Oryza sativa ME6 NADP-dependent malic enzyme, chloroplastic

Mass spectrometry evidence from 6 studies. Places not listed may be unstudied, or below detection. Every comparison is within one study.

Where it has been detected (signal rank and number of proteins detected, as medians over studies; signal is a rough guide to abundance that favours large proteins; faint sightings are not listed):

• seed [#490 of 6000 (1 study)]
• leaf [#1800 of 7500 (5 studies, 230 to 6800)]

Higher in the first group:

• leaves of greenhouse-grown Oryza sativa cv. Nipponbare plants | Schizotetranychus oryzae infestation vs control | quantified only in Mite-infested (n=3)

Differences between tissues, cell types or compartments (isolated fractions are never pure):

• Oryza sativa | seed vs leaf | 1.6x lower (n=3)